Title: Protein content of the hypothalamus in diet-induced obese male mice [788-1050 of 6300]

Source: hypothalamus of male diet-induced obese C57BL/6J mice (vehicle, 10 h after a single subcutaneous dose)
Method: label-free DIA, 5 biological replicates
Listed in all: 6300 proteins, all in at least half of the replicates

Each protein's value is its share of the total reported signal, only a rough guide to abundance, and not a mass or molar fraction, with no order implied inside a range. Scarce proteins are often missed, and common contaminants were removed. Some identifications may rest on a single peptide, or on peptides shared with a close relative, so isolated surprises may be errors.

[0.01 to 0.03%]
{"gene": "Abcb7", "protein name": "Iron-sulfur clusters transporter ABCB7, mitochondrial"}
{"gene": "Abi1", "protein name": "Abl interactor 1"}
{"gene": "Ablim2", "protein name": "Isoform of Q8BL65, Actin-binding LIM protein 2"}
{"gene": "Abr", "protein name": "Active breakpoint cluster region-related protein"}
{"gene": "Abtb3", "protein name": "Ankyrin repeat- and BTB/POZ domain-containing protein 3"}
{"gene": "Acad9", "protein name": "Complex I assembly factor ACAD9, mitochondrial"}
{"gene": "Acan", "protein name": "Aggrecan core protein"}
{"gene": "Acot13", "protein name": "Acyl-coenzyme A thioesterase 13"}
{"gene": "Acot9", "protein name": "Acyl-coenzyme A thioesterase 9, mitochondrial"}
{"gene": "Actr2", "protein name": "Actin-related protein 2"}
{"gene": "Anxa6", "protein name": "Annexin A6"}
{"gene": "Anxa7", "protein name": "Annexin A7"}
{"gene": "Ap3d1", "protein name": "AP-3 complex subunit delta-1"}
{"gene": "Apmap", "protein name": "Adipocyte plasma membrane-associated protein"}
{"gene": "Aqp4", "protein name": "Aquaporin-4"}
{"gene": "Arf4", "protein name": "ADP-ribosylation factor 4"}
{"gene": "Arf5", "protein name": "ADP-ribosylation factor 5"}
{"gene": "Arf6", "protein name": "ADP-ribosylation factor 6"}
{"gene": "Arl3", "protein name": "ADP-ribosylation factor-like protein 3"}
{"gene": "Asah1", "protein name": "Acid ceramidase"}
{"gene": "Atp6v1d", "protein name": "V-type proton ATPase subunit D"}
{"gene": "Atp8a1", "protein name": "Phospholipid-transporting ATPase IA"}
{"gene": "AW551984", "protein name": "Protein AW551984"}
{"gene": "Bcat1", "protein name": "Isoform of P24288, Branched-chain-amino-acid aminotransferase"}
{"gene": "Blvra", "protein name": "Biliverdin reductase A"}
{"gene": "Bphl", "protein name": "Serine hydrolase BPHL"}
{"gene": "C1qbp", "protein name": "Complement component 1 Q subcomponent-binding protein, mitochondrial"}
{"gene": "Cab39", "protein name": "Calcium-binding protein 39"}
{"gene": "Cacna2d2", "protein name": "Voltage-dependent calcium channel subunit alpha-2/delta-2"}
{"gene": "Camk2g", "protein name": "Calcium/calmodulin-dependent protein kinase type II subunit gamma"}
{"gene": "Cap1", "protein name": "Adenylyl cyclase-associated protein 1"}
{"gene": "Cbx3", "protein name": "Chromobox protein homolog 3"}
{"gene": "Cd200", "protein name": "OX-2 membrane glycoprotein"}
{"gene": "Cdc42bpa", "protein name": "Serine/threonine-protein kinase MRCK alpha"}
{"gene": "Cdh2", "protein name": "Cadherin-2"}
{"gene": "Chchd6", "protein name": "MICOS complex subunit Mic25"}
{"gene": "Clasp2", "protein name": "CLIP-associating protein 2"}
{"gene": "Clip2", "protein name": "CAP-Gly domain-containing linker protein 2"}
{"gene": "Cmpk2", "protein name": "UMP-CMP kinase 2, mitochondrial"}
{"gene": "Cndp2", "protein name": "Cytosolic non-specific dipeptidase"}
{"gene": "Cops2", "protein name": "COP9 signalosome complex subunit 2"}
{"gene": "Cops4", "protein name": "COP9 signalosome complex subunit 4"}
{"gene": "Coro1a", "protein name": "Coronin-1A"}
{"gene": "Cse1l", "protein name": "Exportin-2"}
{"gene": "Cst3", "protein name": "Cystatin-C"}
{"gene": "Ctbp1", "protein name": "C-terminal-binding protein 1"}
{"gene": "Ctnna2", "protein name": "Catenin alpha-2"}
{"gene": "Ctnnb1", "protein name": "Catenin beta-1"}
{"gene": "Ctnnd2", "protein name": "Isoform of O35927, Catenin delta-2"}
{"gene": "Cyb5r3", "protein name": "NADH-cytochrome b5 reductase 3"}
{"gene": "Cyfip1", "protein name": "Cytoplasmic FMR1-interacting protein 1"}
{"gene": "Dars1", "protein name": "Aspartate--tRNA ligase, cytoplasmic"}
{"gene": "Dbt", "protein name": "Lipoamide acyltransferase component of branched-chain alpha-keto acid dehydrogenase complex, mitochondrial"}
{"gene": "Dclk1", "protein name": "Serine/threonine-protein kinase DCLK1"}
{"gene": "Dcun1d4", "protein name": "DCN1-like protein 4"}
{"gene": "Decr1", "protein name": "2,4-dienoyl-CoA reductase [(3E)-enoyl-CoA-producing], mitochondrial"}
{"gene": "Dhx9", "protein name": "Isoform of O70133, ATP-dependent RNA helicase A"}
{"gene": "Dlg4", "protein name": "Disks large homolog 4"}
{"gene": "Dnaja1", "protein name": "DnaJ homolog subfamily A member 1"}
{"gene": "Dnaja2", "protein name": "DnaJ homolog subfamily A member 2"}
{"gene": "Dnajb2", "protein name": "DnaJ homolog subfamily B member 2"}
{"gene": "Dtymk", "protein name": "Thymidylate kinase"}
{"gene": "Dync1li1", "protein name": "Cytoplasmic dynein 1 light intermediate chain 1"}
{"gene": "Eif3a", "protein name": "Eukaryotic translation initiation factor 3 subunit A"}
{"gene": "Eif3c", "protein name": "Eukaryotic translation initiation factor 3 subunit C"}
{"gene": "Eif4b", "protein name": "Eukaryotic translation initiation factor 4B"}
{"gene": "Elavl2", "protein name": "ELAV-like protein 2"}
{"gene": "Entpd2", "protein name": "Ectonucleoside triphosphate diphosphohydrolase 2"}
{"gene": "Esd", "protein name": "S-formylglutathione hydrolase"}
{"gene": "Etfdh", "protein name": "Electron transfer flavoprotein-ubiquinone oxidoreductase, mitochondrial"}
{"gene": "Ethe1", "protein name": "Persulfide dioxygenase ETHE1, mitochondrial"}
{"gene": "Fam162a", "protein name": "Protein FAM162A"}
{"gene": "Fhl1", "protein name": "Four and a half LIM domains protein 1"}
{"gene": "Fkbp2", "protein name": "Peptidyl-prolyl cis-trans isomerase FKBP2"}
{"gene": "Fkbp4", "protein name": "Peptidyl-prolyl cis-trans isomerase FKBP4"}
{"gene": "Flot2", "protein name": "Flotillin-2"}
{"gene": "Fundc2", "protein name": "FUN14 domain-containing protein 2"}
{"gene": "Fus", "protein name": "RNA-binding protein FUS"}
{"gene": "G3bp2", "protein name": "Ras GTPase-activating protein-binding protein 2"}
{"gene": "Gaa", "protein name": "Lysosomal alpha-glucosidase"}
{"gene": "Gabra1", "protein name": "Gamma-aminobutyric acid receptor subunit alpha-1"}
{"gene": "Git1", "protein name": "ARF GTPase-activating protein GIT1"}
{"gene": "Glmn", "protein name": "Glomulin"}
{"gene": "Gng3", "protein name": "Guanine nucleotide-binding protein G(I)/G(S)/G(O) subunit gamma-3"}
{"gene": "Gpr158", "protein name": "Metabotropic glycine receptor"}
{"gene": "Gps1", "protein name": "Isoform of Q99LD4, COP9 signalosome complex subunit 1"}
{"gene": "Grk2", "protein name": "Beta-adrenergic receptor kinase 1"}
{"gene": "Gsr", "protein name": "Glutathione reductase, mitochondrial"}
{"gene": "Gss", "protein name": "Glutathione synthetase"}
{"gene": "H1-0", "protein name": "Histone H1.0"}
{"gene": "H1-1", "protein name": "Histone H1.1"}
{"gene": "Hadha", "protein name": "Trifunctional enzyme subunit alpha, mitochondrial"}
{"gene": "Hagh", "protein name": "Hydroxyacylglutathione hydrolase, mitochondrial"}
{"gene": "Hapln2", "protein name": "Hyaluronan and proteoglycan link protein 2"}
{"gene": "Hars1", "protein name": "Histidine--tRNA ligase, cytoplasmic"}
{"gene": "Hibch", "protein name": "3-hydroxyisobutyryl-CoA hydrolase, mitochondrial"}
{"gene": "Hkdc1", "protein name": "Hexokinase HKDC1"}
{"gene": "Hmox2", "protein name": "Heme oxygenase 2"}
{"gene": "Hnrnpab", "protein name": "Heterogeneous nuclear ribonucleoprotein A/B"}
{"gene": "Hnrnpul2", "protein name": "Heterogeneous nuclear ribonucleoprotein U-like protein 2"}
{"gene": "Hras", "protein name": "GTPase HRas"}
{"gene": "Hsbp1", "protein name": "Heat shock factor-binding protein 1"}
{"gene": "Hsd17b4", "protein name": "Peroxisomal multifunctional enzyme type 2"}
{"gene": "Hyou1", "protein name": "Hypoxia up-regulated protein 1"}
{"gene": "Inpp4a", "protein name": "Isoform of Q9EPW0, Type I inositol 3,4-bisphosphate 4-phosphatase"}
{"gene": "Iqsec2", "protein name": "IQ motif and SEC7 domain-containing protein 2"}
{"gene": "Isyna1", "protein name": "Inositol-3-phosphate synthase 1"}
{"gene": "Kcnj10", "protein name": "ATP-sensitive inward rectifier potassium channel 10"}
{"gene": "Kiaa0513", "protein name": "Uncharacterized protein KIAA0513"}
{"gene": "Kif21a", "protein name": "Kinesin-like protein KIF21A"}
{"gene": "Lancl2", "protein name": "LanC-like protein 2"}
{"gene": "Lap3", "protein name": "Cytosol aminopeptidase"}
{"gene": "Lcmt1", "protein name": "Leucine carboxyl methyltransferase 1"}
{"gene": "Lgalsl", "protein name": "Galectin-related protein"}
{"gene": "Lrpprc", "protein name": "Leucine-rich PPR motif-containing protein, mitochondrial"}
{"gene": "Lta4h", "protein name": "Leukotriene A-4 hydrolase"}
{"gene": "Lypla2", "protein name": "Acyl-protein thioesterase 2"}
{"gene": "Mat2a", "protein name": "S-adenosylmethionine synthase isoform type-2"}
{"gene": "Me1", "protein name": "NADP-dependent malic enzyme"}
{"gene": "Mecp2", "protein name": "Methyl-CpG-binding protein 2"}
{"gene": "Mpst", "protein name": "3-mercaptopyruvate sulfurtransferase"}
{"gene": "mt-Nd3", "protein name": "NADH-ubiquinone oxidoreductase chain 3"}
{"gene": "Mtch1", "protein name": "Mitochondrial carrier homolog 1"}
{"gene": "Mtco1", "protein name": "Cytochrome c oxidase subunit 1"}
{"gene": "Mtnd1", "protein name": "NADH-ubiquinone oxidoreductase chain 1"}
{"gene": "Mtpn", "protein name": "Myotrophin"}
{"gene": "Mtx2", "protein name": "Metaxin-2"}
{"gene": "Myh9", "protein name": "Myosin-9"}
{"gene": "Nadk2", "protein name": "NAD kinase 2, mitochondrial"}
{"gene": "Ncald", "protein name": "Neurocalcin-delta"}
{"gene": "Ncam2", "protein name": "Neural cell adhesion molecule 2"}
{"gene": "Ncs1", "protein name": "Neuronal calcium sensor 1"}
{"gene": "Ndel1", "protein name": "Nuclear distribution protein nudE-like 1"}
{"gene": "Ndrg4", "protein name": "Protein NDRG4"}
{"gene": "Ndufa11", "protein name": "NADH dehydrogenase [ubiquinone] 1 alpha subcomplex subunit 11"}
{"gene": "Ndufab1", "protein name": "Acyl carrier protein, mitochondrial"}
{"gene": "Ndufb6", "protein name": "NADH dehydrogenase [ubiquinone] 1 beta subcomplex subunit 6"}
{"gene": "Ndufb9", "protein name": "NADH dehydrogenase [ubiquinone] 1 beta subcomplex subunit 9"}
{"gene": "Ndufs8", "protein name": "NADH dehydrogenase [ubiquinone] iron-sulfur protein 8, mitochondrial"}
{"gene": "Nebl", "protein name": "LIM zinc-binding domain-containing Nebulette"}
{"gene": "Necab2", "protein name": "N-terminal EF-hand calcium-binding protein 2"}
{"gene": "Ngb", "protein name": "Neuroglobin"}
{"gene": "Nid1", "protein name": "Nidogen-1"}
{"gene": "Nrcam", "protein name": "Neuronal cell adhesion molecule"}
{"gene": "Nudc", "protein name": "Nuclear migration protein nudC"}
{"gene": "Nudt10/Nudt11", "protein name": "Diphosphoinositol polyphosphate phosphohydrolase 3-alpha"}
{"gene": "Nup107", "protein name": "Nuclear pore complex protein Nup107"}
{"gene": "Nup85", "protein name": "Nuclear pore complex protein Nup85"}
{"gene": "Nutf2", "protein name": "Nuclear transport factor 2"}
{"gene": "Oat", "protein name": "Ornithine aminotransferase, mitochondrial"}
{"gene": "Ogdh", "protein name": "2-oxoglutarate dehydrogenase complex component E1"}
{"gene": "Oxct1", "protein name": "Succinyl-CoA:3-ketoacid coenzyme A transferase 1, mitochondrial"}
{"gene": "Oxr1", "protein name": "Oxidation resistance protein 1"}
{"gene": "Oxt", "protein name": "Oxytocin-neurophysin 1"}
{"gene": "Pa2g4", "protein name": "Proliferation-associated protein 2G4"}
{"gene": "Pacs1", "protein name": "Phosphofurin acidic cluster sorting protein 1"}
{"gene": "Pak3", "protein name": "Serine/threonine-protein kinase PAK 3"}
{"gene": "Pam", "protein name": "Peptidyl-glycine alpha-amidating monooxygenase"}
{"gene": "Pcca", "protein name": "Propionyl-CoA carboxylase alpha chain, mitochondrial"}
{"gene": "Pck2", "protein name": "Phosphoenolpyruvate carboxykinase [GTP], mitochondrial"}
{"gene": "Pdap1", "protein name": "28 kDa heat- and acid-stable phosphoprotein"}
{"gene": "Pdcd6ip", "protein name": "Programmed cell death 6-interacting protein"}
{"gene": "Pde2a", "protein name": "cGMP-dependent 3',5'-cyclic phosphodiesterase"}
{"gene": "Pdhx", "protein name": "Pyruvate dehydrogenase protein X component, mitochondrial"}
{"gene": "Pfdn1", "protein name": "Prefoldin subunit 1"}
{"gene": "Pfdn2", "protein name": "Prefoldin subunit 2"}
{"gene": "Pgls", "protein name": "6-phosphogluconolactonase"}
{"gene": "Phf24", "protein name": "PHD finger protein 24"}
{"gene": "Phpt1", "protein name": "14 kDa phosphohistidine phosphatase"}
{"gene": "Pip4k2a", "protein name": "Phosphatidylinositol 5-phosphate 4-kinase type-2 alpha"}
{"gene": "Plec", "protein name": "Plectin"}
{"gene": "Plpbp", "protein name": "Pyridoxal phosphate homeostasis protein"}
{"gene": "Ppa2", "protein name": "Inorganic pyrophosphatase 2, mitochondrial"}
{"gene": "Ppib", "protein name": "Peptidyl-prolyl cis-trans isomerase B"}
{"gene": "Prkar1a", "protein name": "cAMP-dependent protein kinase type I-alpha regulatory subunit"}
{"gene": "Prkar1b", "protein name": "cAMP-dependent protein kinase type I-beta regulatory subunit"}
{"gene": "Prpf8", "protein name": "Pre-mRNA-processing-splicing factor 8"}
{"gene": "Prpsap1", "protein name": "Phosphoribosyl pyrophosphate synthase-associated protein 1"}
{"gene": "Psat1", "protein name": "Phosphoserine aminotransferase"}
{"gene": "Psmb5", "protein name": "Proteasome subunit beta type-5"}
{"gene": "Psmc4", "protein name": "26S proteasome regulatory subunit 6B"}
{"gene": "Psmd1", "protein name": "26S proteasome non-ATPase regulatory subunit 1"}
{"gene": "Psmd5", "protein name": "26S proteasome non-ATPase regulatory subunit 5"}
{"gene": "Psmd6", "protein name": "26S proteasome non-ATPase regulatory subunit 6"}
{"gene": "Psmd7", "protein name": "26S proteasome non-ATPase regulatory subunit 7"}
{"gene": "Ptpn11", "protein name": "Tyrosine-protein phosphatase non-receptor type 11"}
{"gene": "Ptprn", "protein name": "Receptor-type tyrosine-protein phosphatase-like N"}
{"gene": "Ptprn2", "protein name": "Receptor-type tyrosine-protein phosphatase N2"}
{"gene": "Pvalb", "protein name": "Parvalbumin alpha"}
{"gene": "Pygm", "protein name": "Glycogen phosphorylase, muscle form"}
{"gene": "Rab21", "protein name": "Ras-related protein Rab-21"}
{"gene": "Rab5b", "protein name": "Ras-related protein Rab-5B"}
{"gene": "Rabgap1", "protein name": "Rab GTPase-activating protein 1"}
{"gene": "Rap1gds1", "protein name": "Rap1 GTPase-GDP dissociation stimulator 1"}
{"gene": "Rasal1", "protein name": "RasGAP-activating-like protein 1"}
{"gene": "Rbmxl1", "protein name": "RNA binding motif protein, X-linked-like-1"}
{"gene": "Rcn2", "protein name": "Reticulocalbin-2"}
{"gene": "Rnpep", "protein name": "Aminopeptidase B"}
{"gene": "Rogdi", "protein name": "Protein rogdi homolog"}
{"gene": "Rpl11", "protein name": "Large ribosomal subunit protein uL5"}
{"gene": "Rpl17", "protein name": "Large ribosomal subunit protein uL22"}
{"gene": "Rpl21", "protein name": "Large ribosomal subunit protein eL21"}
{"gene": "Rpl22", "protein name": "Large ribosomal subunit protein eL22"}
{"gene": "Rpl23a", "protein name": "Large ribosomal subunit protein uL23"}
{"gene": "Rpl35a", "protein name": "Large ribosomal subunit protein eL33"}
{"gene": "Rpl9", "protein name": "Large ribosomal subunit protein uL6"}
{"gene": "Rps16", "protein name": "Small ribosomal subunit protein uS9"}
{"gene": "Rps18", "protein name": "Small ribosomal subunit protein uS13"}
{"gene": "Rps28", "protein name": "Small ribosomal subunit protein eS28"}
{"gene": "Rps7", "protein name": "Small ribosomal subunit protein eS7"}
{"gene": "S100a1", "protein name": "Isoform of P56565, Protein S100"}
{"gene": "Scamp3", "protein name": "Secretory carrier-associated membrane protein 3"}
{"gene": "Scamp4", "protein name": "Secretory carrier-associated membrane protein 4"}
{"gene": "Scp2", "protein name": "Sterol carrier protein 2"}
{"gene": "Selenbp1", "protein name": "Methanethiol oxidase"}
{"gene": "Septin4", "protein name": "Septin-4"}
{"gene": "Serpina1b", "protein name": "Alpha-1-antitrypsin 1-2"}
{"gene": "Serpina1d", "protein name": "Alpha-1-antitrypsin 1-4"}
{"gene": "Sgsm1", "protein name": "Small G protein signaling modulator 1"}
{"gene": "Sgta", "protein name": "Small glutamine-rich tetratricopeptide repeat-containing protein alpha"}
{"gene": "Sh3bgrl3", "protein name": "SH3 domain-binding glutamic acid-rich-like protein 3"}
{"gene": "Shisa4", "protein name": "Protein shisa-4"}
{"gene": "Slc12a6", "protein name": "Isoform of Q924N4, Protein Gm21985"}
{"gene": "Slc1a4", "protein name": "Neutral amino acid transporter A"}
{"gene": "Slc44a1", "protein name": "Choline transporter-like protein 1"}
{"gene": "Slc6a17", "protein name": "Sodium-dependent neutral amino acid transporter SLC6A17"}
{"gene": "Slc6a7", "protein name": "Sodium-dependent proline transporter"}
{"gene": "Slc7a14", "protein name": "Solute carrier family 7 member 14"}
{"gene": "Sncg", "protein name": "Gamma-synuclein"}
{"gene": "Snd1", "protein name": "Staphylococcal nuclease domain-containing protein 1"}
{"gene": "Snta1", "protein name": "Alpha-1-syntrophin"}
{"gene": "Snx3", "protein name": "Sorting nexin-3"}
{"gene": "Snx4", "protein name": "Sorting nexin-4"}
{"gene": "Srm", "protein name": "Spermidine synthase"}
{"gene": "Srsf7", "protein name": "Serine/arginine-rich splicing factor 7"}
{"gene": "Ssr1", "protein name": "Translocon-associated protein subunit alpha"}
{"gene": "Stxbp5", "protein name": "Syntaxin-binding protein 5"}
{"gene": "Syt2", "protein name": "Synaptotagmin-2"}
{"gene": "Tagln2", "protein name": "Transgelin-2"}
{"gene": "Tango2", "protein name": "Transport and Golgi organization 2 homolog"}
{"gene": "Tardbp", "protein name": "TAR DNA-binding protein 43"}
{"gene": "Tbcb", "protein name": "Tubulin-folding cofactor B"}
{"gene": "Tceal3", "protein name": "Transcription elongation factor A protein-like 3"}
{"gene": "Tceal5", "protein name": "Transcription elongation factor A protein-like 5"}
{"gene": "Thnsl2", "protein name": "Threonine synthase-like 2"}
{"gene": "Thop1", "protein name": "Thimet oligopeptidase"}
{"gene": "Timm13", "protein name": "Mitochondrial import inner membrane translocase subunit Tim13"}
{"gene": "Tln2", "protein name": "Isoform of Q71LX4, Talin-2"}
{"gene": "Tma7", "protein name": "Translation machinery-associated protein 7"}
{"gene": "Tmx2", "protein name": "Thioredoxin-related transmembrane protein 2"}
{"gene": "Tppp3", "protein name": "Tubulin polymerization-promoting protein family member 3"}
{"gene": "Tprg1l", "protein name": "Tumor protein p63-regulated gene 1-like protein"}
{"gene": "Trappc3", "protein name": "Trafficking protein particle complex subunit 3"}
{"gene": "Trim2", "protein name": "Tripartite motif-containing protein 2"}
{"gene": "Trim28", "protein name": "Transcription intermediary factor 1-beta"}
{"gene": "Tsn", "protein name": "Translin"}
{"gene": "Ttn", "protein name": "Titin"}
{"gene": "Ugp2", "protein name": "UTP--glucose-1-phosphate uridylyltransferase"}
{"gene": "Usp9x", "protein name": "Ubiquitin carboxyl-terminal hydrolase 9X"}
{"gene": "Vps26b", "protein name": "Vacuolar protein sorting-associated protein 26B"}
{"gene": "Wbp2", "protein name": "WW domain-binding protein 2"}
{"gene": "Wdr37", "protein name": "WD repeat-containing protein 37"}
{"gene": "Yars1", "protein name": "Tyrosine--tRNA ligase, cytoplasmic"}